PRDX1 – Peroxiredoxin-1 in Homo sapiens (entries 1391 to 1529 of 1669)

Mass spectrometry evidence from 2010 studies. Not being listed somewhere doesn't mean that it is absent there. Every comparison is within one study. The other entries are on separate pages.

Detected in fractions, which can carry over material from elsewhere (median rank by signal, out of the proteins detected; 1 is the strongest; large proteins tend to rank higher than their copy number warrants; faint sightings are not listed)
• ARH-77 cells, cell surface; rank 400 of 2500 (1 study)
• platelets, extracellular vesicles; rank 230 of 810 (1 study)
• blood plasma, depleted of abundant proteins; rank 310 of 1500 (6 studies, 140 to 520)
• fibroblasts, mitochondria; rank 390 of 2300 (1 study)
• cerebrospinal fluid, bead-enriched fraction; rank 310 of 1500 (1 study)
• trophectoderm stem cells, nanovesicles; rank 370 of 2100 (1 study)
• lung fibroblasts, extracellular matrix; rank 240 of 850 (1 study)
• Huh7 cells, nucleus; rank 550 of 4200 (1 study)
• Caco-2 cells, membranes; rank 440 of 2600 (1 study)
• hippocampus, extracellular vesicles; rank 250 of 870 (1 study)
• adipocytes, extracellular vesicles; rank 260 of 920 (1 study)
• endothelial cells, extracellular vesicles; rank 300 of 1100 (1 study)
• K562 cells, lysosomes; rank 580 of 3700 (1 study)
• HaCaT cells, cell surface; rank 320 of 1100 (1 study)
• NCI-H358 cells in decellularized lung scaffold, extracellular matrix extract (Homo sapiens with Rattus norvegicus); rank 520 of 3000 (1 study)
• BEAS-2B cells, nucleus; rank 640 of 3600 (1 study)
• DiFi cells, extracellular nanoparticles; rank 390 of 1300 (1 study)
• middle frontal gyrus, membranes; rank 450 of 1700 (1 study)
• HEK293 cells, chromatin; rank 750 of 4500 (1 study)
• foreskin fibroblasts, nucleus; rank 750 of 4500 (1 study)
• myoblasts, membranes; rank 620 of 3000 (1 study)
• HEK293 cells, Sarkosyl-soluble fraction; rank 730 of 3300 (1 study)
• K562 cells, mitochondria; rank 720 of 3100 (1 study)
• SH-SY5Y cells, mitochondria; rank 720 of 3000 (1 study)
• Huh7 cells, cytoplasm; rank 1100 of 5700 (1 study)
• RPE1 cells, chromatin; rank 990 of 4600 (1 study)

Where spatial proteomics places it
• cytoplasm; MRC-5 cells, fibroblasts
• cytosol; U2OS cells, HFFF2 cells, HEK293 cells, SGBS adipocytes, SGBS preadipocytes, THP-1 cells, iNeurons, HaCaT cells, CFBE41o- cells

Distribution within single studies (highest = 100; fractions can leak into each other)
• haematopoietic and lymphoid cancer cell lines 100, kidney cancer cell lines 59, lung cancer cell lines 50, prostate cancer cell lines 49, down to thyroid cancer cells 23
• HBMEC/ciB cells plasma membrane 100, HBMEC/ciB cells crude membranes 74, hCMEC/D3 cells plasma membrane 35, hCMEC/D3 cells crude membranes 26
• HCC38 cells 100, HCC1419 cells 72, CAL-51 cells 68, SUM149PT cells 64, down to MDA-MB-157 cells 47
• induced pluripotent stem cells 100, neural progenitor cells 35, cortical neurons 23
• induced pluripotent stem cells 100, embryoid bodies 75, foreskin fibroblasts 54
• Caki-2 cells 100, Caki-1 cells 57, A-498 cells 53, ACHN cells 51, down to ECRF24 cells 49
• TOM-1 cells cell surface 100, SUP-B15 cells cell surface 81, SEM cells cell surface 38, RS4;11 cells cell surface 37, down to EBV B lymphoblastoid cells cell surface 11
• KG-1a cells 100, RS4;11 cells 80, ME-1 cells 58, SD-1 cells 51, down to OCI-AML3 cells 12
• SK-MEL-1 cells 100, A375 cells 97, SH-4 cells 76, G-361 cells 71, down to SK-MEL-3 cells 6
• TMD5 cells 100, COG-LL-394h cells 95, NALM-16 cells 81, SUP-B15 cells 75, down to MOLT-16 cells 15
• Hs 766T cells 100, MIA PaCa-2 cells 90, AsPC-1 cells 69, PL45 cells 37
• dorsal subventricular zone 100, cerebellar white matter 78, cerebral cortex 76, cerebellar cortex 65, down to striatum 48
• Caco-2 cells membranes 100, SK-BR-3 cells membranes 96, PNT2 cells membranes 34
• NUGC cells 100, MKN cells 80, HFE cells 43
• fractions of trophectoderm stem cells: whole 100, extracellular vesicles 82, nanovesicles 9
• HCT116 cells 100, U2OS cells 92, HEK293T cells 71, RPE1 cells 52
• HuH-1 cells 100, Huh7 cells 76, SNU-387 cells 73, PLC/PRF/5 cells 59, down to Hep3B cells 41
• SW1990 cells 100, AsPC-1 cells 93, PANC-1 cells 56, MIA PaCa-2 cells 49, down to Panc 10.05 cells 21
• HuH-1 cells 100, Huh7 cells 76, PH5CM-LTb1 cells 73, SNU-387 cells 71, down to Hep3B cells 41
• NCI-H1437 cells culture medium 100, NCI-H23 cells culture medium 80, NCI-H1975 cells culture medium 42
• fractions of blood plasma: extracellular vesicles 100, whole 19, depleted of abundant proteins 16
• astrocytes 100, GIN28 cells 97, GIN8 cells 59, GIN31 cells 25
• JHOC-5 cells 100, KURAMOCHI cells 84, SK-OV-3 cells 72, OVSAHO cells 68, down to A2780 cells 41
• red blood cells 100, reticulocytes 41, bone marrow reticulocytes 22
• fractions of neural stem cells: cytosol 100, whole 88, nucleus 20
• K562 cells 100, NOMO-1 cells 57, MOLM-16 cells 34
• fractions of HEK293T cells: whole 100, microsomes 77, SEC61b-positive ER membrane vesicles 50
• fractions of aorta: whole extract 100, anion exchange early peak 36, anion exchange late peak 25
• fractions of aorta: whole extract 100, heparin cation exchange peak 38, anion exchange late peak 20
• fractions of MDA-MB-231 cells: motile vesicles 100, blebbisomes 84, large extracellular vesicles 82, small extracellular vesicles 33

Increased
• human 22Rv1 prostate cancer cells; PeS-9 (4 µM, 48 h) vs DMSO vehicle: 2-fold (n=3)
• human A549 lung carcinoma cells (lysate); actinomycin D + nutlin-3a vs untreated: 1.6-fold (n=3)
• human A673 Ewing sarcoma cells with doxycycline-inducible EWSR1-FLI1 shRNA; doxycycline-induced EWSR1-FLI1 knockdown vs untreated: 1.7-fold (n=3)
• albumin-depleted amniotic fluid from pregnant women; about 26 weeks vs about 20 weeks of gestation: 1.5-fold (n=7)
• albumin-depleted amniotic fluid from pregnant women; about 31-33 weeks vs about 20 weeks of gestation: 2.3-fold (n=7)
• albumin-depleted amniotic fluid from pregnant women; about 31-33 weeks vs about 26 weeks of gestation: 1.4-fold (n=7)
• blood plasma fractions of elderly patients after depletion of abundant proteins; activated platelet-rich plasma vs platelet-poor plasma: 38-fold (n=32)
• large extracellular vesicles isolated from blood plasma of healthy adults; 7 days storage vs immediate processing, citrate tube: 4.7-fold (n=3)
• serum of patients undergoing elective major surgery; end of surgery vs before surgery: 2.1-fold (n=20)
• human BT-549 breast cancer cells vs human MCF-10A breast epithelial cells; BT-549 triple-negative breast cancer cells vs non-tumorigenic MCF-10A cells: 1.7-fold (n=9)
• human Calu-3 cells; SARS-CoV-2 infection (24 h) vs mock: 2.6-fold (n=3)
• cerebrospinal fluid from human donors; 0.1% blood spike-in vs no blood: 5.3-fold (n=4)
• cerebrospinal fluid from human donors; 1% blood spike-in vs no blood: 32-fold (n=4)
• cultured human cells; covalent PIN1 inhibitor CL41 vs DMSO: 1.5-fold (n=2)
• cultured human cells; covalent PIN1 inhibitor CL71 vs DMSO: 1.3-fold (n=2)
• cultured human cells; covalent PIN1 inhibitor CL74 vs DMSO: 1.3-fold (n=2)
• FACS-sorted erythroid cells from in vitro differentiation of human CD34+ hematopoietic stem and progenitor cells; polychromatophilic stage vs late basophilic stage: 1.5-fold (n=4)
• FACS-sorted erythroid cells from in vitro differentiation of human CD34+ hematopoietic stem and progenitor cells; orthochromatic stage vs polychromatophilic stage: 1.5-fold (n=4)
• microdissected parenchymal regions of pancreas from pancreatic ductal adenocarcinoma patients; neoplastic parenchyma vs histologically healthy acinar parenchyma: 1.6-fold (n=9)
• frontal cortex tissue homogenates from human donors; cerebral amyloid angiopathy vs non-demented controls (Braak 0-3): 1.6-fold (n=5)
• patient-derived GNS166 glioma stem cells; 5 µM DDI199 (48 h) vs untreated: 2.3-fold (n=3)
• patient-derived GNS166 glioma stem cells cultured as adherent neural stem cell cultures; 5 µM FRB56 vs untreated: 1.6-fold (n=4)
• human HCC827 lung adenocarcinoma cells; gefitinib-resistant HCC827/GR vs parental HCC827: 1.7-fold (n=3)
• extracellular vesicles from human HEK-293T cells; TSPAN2 overexpression vs CD63 overexpression: 1.6-fold (n=3)
• human induced pluripotent stem cells undergoing hepatogenic differentiation; day 12 of HC3X differentiation vs day 0 undifferentiated: 2.5-fold (n=4)
• human induced pluripotent stem cells undergoing hepatogenic differentiation; day 20 of HC3X differentiation vs day 0 undifferentiated: 2.3-fold (n=4)
• human HT-1080 fibrosarcoma cells; elesclomol with CuCl2 vs vehicle (DMSO): 1.3-fold (n=3)
• human HT-29 colorectal adenocarcinoma cells; 25 µM mitragynine (24 h) vs DMSO vehicle: 1.7-fold (n=5)
• human imBMEP-A immortalized bone marrow erythroid progenitor cells; day 7 vs day 0 of differentiation: 1.6-fold (n=8)
• induced hepatocytes differentiated from human iPSCs in culture vs human induced pluripotent stem cells; induced hepatocytes vs iPSCs, both control: 2.1-fold (n=5)
• human iPSC-derived NGN2-induced glutamatergic neurons; differentiation time point 10 vs time point 1: 1.9-fold (n=2)
• H9 human embryonic stem cells differentiating into induced neurons by NGN2 induction; day 1 vs day 0 of neuronal differentiation: 1.4-fold (n=2)
• H9 human embryonic stem cells differentiating into induced neurons by NGN2 induction; day 2 vs day 0 of neuronal differentiation: 2-fold (n=2)
• H9 human embryonic stem cells differentiating into induced neurons by NGN2 induction; day 4 vs day 0 of neuronal differentiation: 1.8-fold (n=2)
• H9 human embryonic stem cells differentiating into induced neurons by NGN2 induction; day 6 vs day 0 of neuronal differentiation: 1.7-fold (n=2); this study has 3 more such comparisons
• human iPSC-derived NGN2-induced glial-free excitatory neurons (igNeurons) differentiated from iPSCs; 9 days of differentiation vs undifferentiated iPSCs: 2.2-fold (n=3)
• human iPSC-derived cells carrying doxycycline-inducible NGN2, cultured feeder-free; day 7 of neuronal induction vs undifferentiated iPSCs: 2-fold (n=3)
• human iPSC-derived cardiomyocytes; day 60 vs day 5 of maturation, wild type: 1.7-fold (n=3)
• human KOLF2.1J iPSCs differentiated into neurons in culture; day 3 of neuronal differentiation vs undifferentiated iPSCs: 1.6-fold (n=5)
• human KOLF2.1J iPSCs differentiated into neurons in culture; day 7 of neuronal differentiation vs undifferentiated iPSCs: 2-fold (n=5)
• human KOLF2.1J iPSCs differentiated into neurons in culture; day 10 of neuronal differentiation vs undifferentiated iPSCs: 2.2-fold (n=5)
• human KOLF2.1J iPSCs differentiated into neurons in culture; day 14 of neuronal differentiation vs undifferentiated iPSCs: 1.9-fold (n=5)
• human NGN3-inducible iPSC-derived neurons (NGN3m line) differentiated in culture; day 1 vs day 0 of doxycycline-induced NGN3 differentiation: 1.7-fold (n=3)
• human NGN3-inducible iPSC-derived neurons (NGN3m line) differentiated in culture; day 3 vs day 0 of doxycycline-induced NGN3 differentiation: 1.9-fold (n=3)
• human Ff-I01 iPSCs differentiated into hepatocyte-like cells in 2D culture; day 4 of differentiation vs day 0 iPSCs: 1.5-fold (n=2)
• human Ff-I01 iPSCs differentiated into hepatocyte-like cells in 2D culture; day 21 of differentiation vs day 0 iPSCs: 1.9-fold (n=3)
• human jejunal enteroids derived from adult stem cells; apical-out suspension culture vs Matrigel culture, both in differentiation medium for 6 days: 2.2-fold (n=4)
• lysosomes isolated by Lyso-IP from human K562 CRISPRi cells (total lysosomal extract); ATP6V1E1 knockdown vs non-targeting control: 1.7-fold (n=3)
• membrane proteins from human lung adenocarcinoma cell lines; CL1-5 cell line vs CL1-0 cell line: 2.5-fold (n=3)
• monocyte-derived myeloid cells from healthy human blood donors vs monocytes from healthy human blood donors; M1 macrophages vs monocytes: 3.8-fold (n=3)
• monocyte-derived myeloid cells from healthy human blood donors vs monocytes from healthy human blood donors; M2 macrophages vs monocytes: 4-fold (n=3)
• human MCF7 breast cancer cells; long-term estrogen-deprived (LTED) vs parental, both serum-starved and unstimulated: 1.6-fold (n=3)
• human MCF7 breast cancer cells; tamoxifen-resistant (TAMR) vs parental, both serum-starved and unstimulated: 1.6-fold (n=3)
• human MCF7 breast cancer cells; long-term estrogen-deprived (LTED) cells in their own estrogen-free medium vs parental cells in normal medium: 1.7-fold (n=3)
• human MCF7 breast cancer cells; long-term estrogen deprivation vs parental regular medium: 1.7-fold (n=3)
• serum-free culture medium of human MDA-MB-231 breast cancer cells; palbociclib (7 days) vs DMSO: 1.6-fold (n=3)
• human MHH-ES-1 Ewing sarcoma cells with doxycycline-inducible EWSR1-FLI1 shRNA; doxycycline-induced EWSR1-FLI1 knockdown vs untreated: 1.6-fold (n=3)
• mitochondria isolated from COX4I1-knockout human MOLM-13 leukemia cells; wild-type COX4I1 cDNA vs empty vector: 1.4-fold (n=3)
• extracellular vesicles secreted by human MOLM-14 acute myeloid leukemia cells; 100 nM crenolanib vs DMSO control: 1.4-fold (n=3)
• extracellular vesicles secreted by human MOLM-14 acute myeloid leukemia cells; 10 nM crenolanib plus 50 nM HPI-1 vs DMSO control: 1.4-fold (n=3)
• primary human myotubes differentiated in culture from skeletal muscle myoblasts in serum-free medium; day 10 vs day 1 of differentiation, with IGF1: 1.9-fold (n=4)
• hSYN1::dTomato-positive cells FACS-sorted from telencephalic organoids grown from human H9 dual reporter stem cells; day 120 vs day 40 in hSYN1::dTomato+ neurons: 1.8-fold (n=3)
• formalin-fixed paraffin-embedded pancreas tissue from people; pancreatic ductal adenocarcinoma vs normal: 1.7-fold (n=9)
• conditioned medium of human pancreatic stellate cells; crenolanib vs PDGFB: 1.6-fold (n=3)
• single human PC3 prostate cancer cells; cisplatin-induced drug-resistant cells vs parental: 2.3-fold (n=72)
• human erythrocytes isolated from peripheral blood vs human circulating reticulocytes isolated from peripheral blood; erythrocytes vs circulating reticulocytes: 2.5-fold (n=4)
• human ReNcell neural stem cells differentiated into neurons; day 8 vs day 0 of neuronal induction, 2D culture: 1.4-fold (n=2)
• human ReNcell neural stem cells differentiated into neurons; day 18 vs day 0 of neuronal induction, 2D culture: 1.6-fold (n=2)
• human SH-SY5Y neuroblastoma cells; differentiation for 10 days vs undifferentiated, wild type: 1.5-fold (n=3)
• human SK-MEL-2 melanoma cells; CDS2 knockout vs control sgRNA: 1.6-fold (n=4)
• sputum of adults and adolescents; primary ciliary dyskinesia vs cystic fibrosis before therapy: 2.3-fold (n=29)
• sputum of people with cystic fibrosis; ELX/TEZ/IVA treatment vs baseline before treatment: 2-fold (n=23)
• postoperative abdominal drain fluid from patients after pancreatic surgery; postoperative leakage vs no leakage, day 1 after surgery: 1.9-fold (n=14)
• laser-microdissected grey matter of temporal cortex from human post-mortem brain; semantic dementia vs non-demented controls: 1.6-fold (n=22)
• post-mortem middle temporal lobe grey matter from human donors; early-onset Alzheimer's disease vs age-matched cognitively unimpaired younger controls: 2.4-fold (n=11)
• post-mortem middle temporal lobe grey matter from human donors; late-onset Alzheimer's disease vs age-matched cognitively unimpaired older controls: 1.6-fold (n=31)
• human WERI-RB1 retinoblastoma cells; etoposide-resistant WERI-ETOR vs parental WERI-RB1: 2.6-fold (n=5)

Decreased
• aortic valve tissue from human patients; severe calcific aortic stenosis vs non-stenotic controls: 1.6-fold (n=9)
• human bone marrow-derived mesenchymal stromal cells expanded in culture; adipogenic differentiation (14 days) vs undifferentiated: 1.8-fold (n=5)
• human bone marrow reticulocytes vs human circulating reticulocytes isolated from peripheral blood; bone marrow (immature) reticulocytes vs circulating reticulocytes: 1.9-fold (n=4)
• brain microvessels isolated from post-mortem human cortex; development group (neonates and infants) vs children and adults: 2.1-fold (n=10)